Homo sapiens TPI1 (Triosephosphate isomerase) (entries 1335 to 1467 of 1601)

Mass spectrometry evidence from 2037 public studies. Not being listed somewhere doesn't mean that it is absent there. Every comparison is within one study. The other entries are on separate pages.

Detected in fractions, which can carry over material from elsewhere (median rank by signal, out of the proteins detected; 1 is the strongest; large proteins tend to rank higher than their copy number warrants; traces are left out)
• blood serum, depleted of abundant proteins — rank 300 of 1100 (1 study)
• middle frontal gyrus, membranes — rank 390 of 1700 (1 study)
• HEK293 cells, nucleus — rank 330 of 1200 (1 study)
• Ewing sarcoma xenograft tumors, plasma membrane (Homo sapiens with Mus musculus) — rank 410 of 1800 (1 study)
• K562 cells, lysosomal insoluble fraction — rank 570 of 3600 (1 study)
• MCF-12F cells, mitochondria — rank 460 of 2100 (1 study)
• HEK293 cells, polysome fractions 11-20 — rank 480 of 2300 (1 study)
• fetal cortex cerebroids, soluble ECM fraction — rank 540 of 2800 (1 study)
• RPE-1 cells, cell-derived extracellular matrix — rank 360 of 1200 (1 study)
• AMO-1 cells, cell surface — rank 560 of 2800 (2 studies, 510 to 620)
• HEK293 cells, Sarkosyl-soluble fraction — rank 630 of 3300 (1 study)
• MM.1S cells, cell surface — rank 590 of 2900 (1 study)
• plasma cells, cell surface — rank 660 of 3500 (1 study)
• U2OS cells, nucleus — rank 650 of 3100 (1 study)
• PC-3 cells, membranes — rank 800 of 4600 (1 study)
• HEK293 cells, nucleoplasm — rank 720 of 3700 (2 studies, 680 to 750)
• NCCIT cells, membranes — rank 690 of 3400 (1 study)
• MDS-L cells, nucleus — rank 580 of 2400 (1 study)
• cerebral cortex, sarkosyl-insoluble fraction — rank 520 of 1800 (1 study)
• K562 cells, mitochondria insoluble fraction — rank 630 of 2700 (1 study)
• lung, extracellular vesicles — rank 520 of 1800 (1 study)
• K562 cells, mitochondria soluble fraction — rank 570 of 2200 (1 study)
• IMR-90 cells, insoluble fraction — rank 1100 of 7300 (1 study)
• Kelly cells, plasma membrane — rank 740 of 3400 (1 study)
• fibroblasts, mitochondria — rank 640 of 2300 (1 study)
• glioblastoma cells, mitochondria-associated membranes — rank 1200 of 7500 (1 study)
• NBL-S cells, plasma membrane — rank 1100 of 4800 (1 study)
• NLF cells, plasma membrane — rank 1100 of 4300 (1 study)
• K562 cells, lysosomes — rank 1000 of 3700 (1 study)
• neuroblastoma xenograft, plasma membrane — rank 1100 of 4300 (1 study)
• NGP cells, plasma membrane — rank 1200 of 5500 (1 study)
• SH-SY5Y cells, plasma membrane — rank 1200 of 4600 (1 study)
• foreskin fibroblasts, nucleus — rank 1300 of 4500 (1 study)
• SK-N-BE(2)-C cells, plasma membrane — rank 1400 of 4900 (1 study)

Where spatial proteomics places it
• cytosol — U2OS cells, NCI-H2009 cells, HFFF2 cells, HEK293 cells, SGBS adipocytes, SGBS preadipocytes, THP-1 cells, iNeurons, HaCaT cells, CFBE41o- cells, A549 cells
• cytoplasm — MRC-5 cells, fibroblasts

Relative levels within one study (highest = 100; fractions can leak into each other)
• haematopoietic and lymphoid cancer cell lines 100, kidney cancer cell lines 60, stomach cancer cell lines 60, prostate cancer cell lines 59, down to biliary tract cancer cell lines 24
• BT-20 cells 100, HCC38 cells 78, SUM149PT cells 73, MCF7 cells 69, down to T47D cells 32
• HCC1937 cells 100, SUM185PE cells 82, BT-549 cells 75, MDA-MB-231 cells 67, down to MDA-MB-468 cells 33
• HT-29 cells 100, RKO cells 83, induced pluripotent stem cells 53
• PL-21 cells 100, HEL92.1.7 cells 81, NB4 cells 77, MM1 cells 77, down to SET-2 cells 33
• TT cells 100, COR-L24 cells 100, KYSE-270 cells 23, SU.86.86 cells 21
• MIA PaCa-2 cells 100, PL45 cells 64, AsPC-1 cells 57, Hs 766T cells 37
• 2102Ep cells 100, embryonic stem cells 47, foreskin fibroblasts 36
• Caco-2 cells membranes 100
• fractions of trophectoderm stem cells: extracellular vesicles 100, whole 89, nanovesicles 3
• CAL-33 cells 100, SK-N-AS cells 94, HEK293T cells 90, Jurkat cells 39
• HLE cells 100, SNU-387 cells 96, HuH-1 cells 86, Huh7 cells 79, down to SNU-182 cells 29
• LPS141 cells 100, NCI-H2030 cells 80, MCF7 cells 68, BLM cells 68, down to K562 cells 48
• MM.1S cells extracellular vesicles 100, U266 cells extracellular vesicles 33, H929 cells extracellular vesicles 13
• colorectal cancer cell lines culture medium 100, lung cancer cell lines culture medium 80, pancreatic cancer cell lines culture medium 69, cancer-associated fibroblasts culture medium 57
• MIA PaCa-2 cells 100, SW1990 cells 79, PANC-1 cells 76, HPAC cells 64, down to AsPC-1 cells 43
• HLE cells 100, SNU-387 cells 96, PH5CH-LTm cells 86, HuH-1 cells 86, down to SNU-182 cells 29
• NCI-H23 cells culture medium 100, NCI-H1975 cells culture medium 53, NCI-H1437 cells culture medium 39
• GIN28 cells 100, astrocytes 88, GIN31 cells 66, GIN8 cells 23
• GIN28 cells membranes 100, astrocytes membranes 45, GIN31 cells membranes 33, GIN8 cells membranes 23
• pancreatic stellate cells 100, PANC-1 and stellate cell co-culture 57, PANC-1 cells 49
• CaOV3 cells 100, IGROV1 cells 58, JHOC-5 cells 51, NIH:OVCAR-3 cells 48, down to SK-OV-3 cells 34
• red blood cells 100, reticulocytes 60, bone marrow reticulocytes 25
• fractions of neural stem cells: cytosol 100, whole 97, nucleus 25
• fractions of HEK293T cells: microsomes 100, whole 98, SEC61b-positive ER membrane vesicles 44
• fractions of aorta: whole extract 100, anion exchange late peak 48, anion exchange early peak 43
• fractions of aorta: whole extract 100, heparin cation exchange peak 31, anion exchange late peak 24
• fractions of MDA-MB-231 cells: large extracellular vesicles 100, motile vesicles 71, blebbisomes 65, small extracellular vesicles 29

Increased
• PeS-9 (4 µM, 48 h) vs DMSO vehicle [human 22Rv1 prostate cancer cells]: 1.8x (n=3)
• 22Rv1 prostate cancer cells vs benign RWPE-1 cells, both in MEM [human 22Rv1 prostate cancer cells vs human RWPE-1 benign prostate epithelial cells]: 1.7x (n=3)
• doxycycline-induced EWSR1-FLI1 knockdown vs untreated [human A673 Ewing sarcoma cells with doxycycline-inducible EWSR1-FLI1 shRNA]: 1.8x (n=3)
• about 31-33 weeks vs about 20 weeks of gestation [albumin-depleted amniotic fluid from pregnant women]: 1.7x (n=7)
• about 31-33 weeks vs about 26 weeks of gestation [albumin-depleted amniotic fluid from pregnant women]: 1.4x (n=7)
• SARS-CoV-2 infection vs mock [primary human brain astrocytes cultured from healthy cortical tissue]: 1.6x (n=3)
• 24 h after induction vs uninduced, both DMSO vehicle [chromatin fraction of human BLaER1 cells]: 2.1x (n=3)
• activated platelet-rich plasma vs platelet-poor plasma [blood plasma fractions of elderly patients after depletion of abundant proteins]: 70x (n=32)
• end of surgery vs before surgery [serum of patients undergoing elective major surgery]: 3.9x (n=20)
• anoxia vs 20% oxygen [cultured human bone marrow mesenchymal stem cells]: 2.2x (n=3)
• ischemia vs 20% oxygen [cultured human bone marrow mesenchymal stem cells]: 2.1x (n=3)
• SARS-CoV-2 infection (24 h) vs mock [human Calu-3 cells]: 2.5x (n=3)
• 0.1% blood spike-in vs no blood [cerebrospinal fluid from human donors]: 3.5x (n=4)
• 1% blood spike-in vs no blood [cerebrospinal fluid from human donors]: 7.4x (n=4)
• cortical organoids (IDMA medium) vs undifferentiated iPSCs [10-week cortical organoids differentiated from human induced pluripotent stem cells vs human induced pluripotent stem cells (UCLiOO017-A-1 line)]: 3.3x (n=3)
• cortical organoids (BrainPhys medium) vs undifferentiated iPSCs [10-week cortical organoids differentiated from human induced pluripotent stem cells vs human induced pluripotent stem cells (UCLiOO017-A-1 line)]: 2.8x (n=3)
• Plasmax vs DMEM culture medium [human CRL-1620 brain cancer cells]: 1.8x (n=3)
• 3D bioreactor vs 2D plate culture, supermeres [conditioned medium of human DiFi colorectal cancer cells]: 2.8x (n=3)
• gefitinib-resistant HCC827/GR vs parental HCC827 [human HCC827 lung adenocarcinoma cells]: 2.1x (n=3)
• hypoxia (1% O2, 1 week) vs normoxia (21% O2) [human HEK293 wild-type cells]: 1.8x (n=3)
• TSPAN2 overexpression vs CD63 overexpression [extracellular vesicles from human HEK-293T cells]: 2.1x (n=3)
• 14 days on 3D PDMS scaffolds vs day 0 [CD34-positive hematopoietic stem cells from mobilized peripheral blood of healthy donors, expanded in vitro]: 1.8x (n=4)
• HNF4A DNA-binding domain deletion vs wild type, at day 16 [immature hepatocytes (day 16 of differentiation) derived from human embryonic stem cells]: 1.8x (n=4)
• PHD2 and GSTP1 double knockout vs control [human HT29 colorectal cancer cells]: 1.6x (n=3)
• day 7 vs day 0 of differentiation [human imBMEP-A immortalized bone marrow erythroid progenitor cells]: 1.9x (n=8)
• replicative senescent vs proliferative [NP-40-insoluble fraction of human IMR90 lung fibroblasts]: 1.9x (n=4)
• replicative senescent vs proliferative, both ATP-supplemented [NP-40-insoluble fraction of human IMR90 lung fibroblasts]: 1.6x (n=4)
• Inflachromene (5 days) vs untreated [proliferative early-passage human IMR90 lung fibroblasts]: 2.3x (n=3)
• day 4 vs day 0 of neuronal differentiation [H9 human embryonic stem cells differentiating into induced neurons by NGN2 induction]: 1.3x (n=2)
• day 6 vs day 0 of neuronal differentiation [H9 human embryonic stem cells differentiating into induced neurons by NGN2 induction]: 1.3x (n=2)
• day 10 vs day 0 of neuronal differentiation [H9 human embryonic stem cells differentiating into induced neurons by NGN2 induction]: 1.3x (n=2)
• day 12 vs day 0 of neuronal differentiation [H9 human embryonic stem cells differentiating into induced neurons by NGN2 induction]: 1.6x (n=2)
• 9 days of differentiation vs undifferentiated iPSCs [human iPSC-derived NGN2-induced glial-free excitatory neurons (igNeurons) differentiated from iPSCs]: 1.8x (n=3)
• day 10 of neuronal differentiation vs undifferentiated iPSCs [human KOLF2.1J iPSCs differentiated into neurons in culture]: 1.6x (n=5)
• day 14 of neuronal differentiation vs undifferentiated iPSCs [human KOLF2.1J iPSCs differentiated into neurons in culture]: 1.7x (n=5)
• apical-out suspension culture vs Matrigel culture, both in differentiation medium for 6 days [human jejunal enteroids derived from adult stem cells]: 1.7x (n=4)
• ATP6V1E1 knockdown vs non-targeting control [lysosomes isolated by Lyso-IP from human K562 CRISPRi cells (total lysosomal extract)]: 2.4x (n=3)
• TGF-β1 (48 h) vs untreated [culture medium of human kidney PDGFRβ+ mesenchymal cells]: 1.3x (n=3)
• day 15 of differentiation vs day 0, wild type [human LUHMES cells differentiated towards neurons in culture]: 1.8x (n=3)
• CL1-5 cell line vs CL1-0 cell line [membrane proteins from human lung adenocarcinoma cell lines]: 1.5x (n=3)
• miR-200c knockout vs wild type, both treated with 5 µM doxorubicin for 6 h [human MCF7 breast cancer cells]: 2.2x (n=3)
• STARD7 shRNA knockdown vs control shRNA [human MCF7 breast cancer cells]: 1.5x (n=3)
• tamoxifen-resistant (TAMR) vs parental, both serum-starved and unstimulated [human MCF7 breast cancer cells]: 2.9x (n=3)
• tamoxifen-resistant (TAMR) cells with 4-hydroxytamoxifen vs parental cells in normal medium [human MCF7 breast cancer cells]: 2.3x (n=3)
• palbociclib (7 days) vs DMSO [serum-free culture medium of human MDA-MB-231 breast cancer cells]: 1.5x (n=3)
• Melbourne Medium vs conventional DMEM, both in 2D culture [human MDA-MB-231 breast cancer cells]: 1.6x (n=4)
• neural progenitor cells vs pluripotent stem cells [neural progenitor cells differentiated from human induced pluripotent stem cells vs human induced pluripotent stem cells]: 1.8x (n=6)
• 3D neurosphere culture vs 2D monolayer culture [iPSC-derived neural stem cells from human donors]: 1.7x (n=5)
• severe COVID-19 vs healthy [cytosol of blood neutrophils from people]: 3.9x (n=4)
• critical COVID-19 vs healthy [cytosol of blood neutrophils from people]: 3.4x (n=4)
• 5 uM brequinar (7 days) vs DMSO [human PaTu-8902 pancreatic cancer cells]: 1.7x (n=3)
• erythrocytes vs circulating reticulocytes [human erythrocytes isolated from peripheral blood vs human circulating reticulocytes isolated from peripheral blood]: 1.6x (n=4)
• differentiated vs undifferentiated, wild type [human SH-SY5Y neuroblastoma cells]: 2.8x (n=3)
• 3D culture vs 2D culture [human SK-HEP-1 hepatocellular carcinoma cells]: 1.7x (n=4)
• synovial sarcoma vs undifferentiated pleomorphic sarcoma [formalin-fixed paraffin-embedded soft tissue sarcoma tumours from patients]: 2x (n=8)
• FB23-2 (8 µM, 24 h) vs DMSO [patient-derived SU-DIPGXIII diffuse midline glioma cells]: 1.5x (n=3)
• postoperative leakage vs no leakage, day 3 after surgery [postoperative abdominal drain fluid from patients after pancreatic surgery]: 1.6x (n=14)
• Sjögren's syndrome dry eye vs healthy subjects [tear fluid collected on Schirmer strips from human adults]: 1.7x (n=6)
• semantic dementia vs non-demented controls [laser-microdissected grey matter of temporal cortex from human post-mortem brain]: 1.9x (n=22)
• early-onset Alzheimer's disease vs age-matched cognitively unimpaired younger controls [post-mortem middle temporal lobe grey matter from human donors]: 2x (n=11)
• hTERT and SV40 large/small T immortalization vs parental cells [human TIG-3 diploid fibroblasts]: 1.6x (n=4)
• reconditioning with whole blood vs decellularized [tissue-engineered human veins]: 3.4x (n=15)
• osteoblastic vs osteolytic prostate cancer bone metastasis [decalcified lumbar vertebral cancellous bone from human cadavers]: 1.7x (n=14)

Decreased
• TGS1 knockdown vs control shRNA [human acute myeloid leukaemia cells]: 2.2x (n=3)
• osteogenic induction for 14 days vs growth medium (day 0), mock control cells [human ASC/TERT1 adipose-derived mesenchymal stem cells carrying an empty vector]: 2.2x (n=3)
• osteogenic induction for 14 days vs growth medium (day 0), control shRNA cells [human ASC/TERT1 adipose-derived mesenchymal stem cells carrying a control shRNA vector]: 2.2x (n=3)
• EBV infection (4 days) vs uninfected [primary B cells isolated from human peripheral blood and cultured]: 1.3x (n=3)
• bone marrow (immature) reticulocytes vs circulating reticulocytes [human bone marrow reticulocytes vs human circulating reticulocytes isolated from peripheral blood]: 2.5x (n=4)
• paraquat (100 µM, 24 h) vs untreated [primary human brain microvascular endothelial cells]: 1.6x (n=3)